== Medium/long-chain-fatty-acid--[acyl-carrier-protein] ligase MbtM (mbtM), Mycobacterium tuberculosis ==

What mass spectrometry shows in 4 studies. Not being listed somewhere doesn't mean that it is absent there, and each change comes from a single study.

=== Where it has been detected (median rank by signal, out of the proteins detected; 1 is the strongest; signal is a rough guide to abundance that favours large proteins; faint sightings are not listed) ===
• cultured cells: no. 1400 of 2100 (2 studies, 1200 to 1600)

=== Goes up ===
• streptomycin and telaprevir vs streptomycin alone [cell pellets of Mycobacterium tuberculosis cultures]: 1.8x (n=3)

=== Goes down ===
• acid stress pH 4.5 vs pH 6.5 [cell lysate of Mycobacterium tuberculosis clinical isolate S169 cultures]: 1.7x (n=3)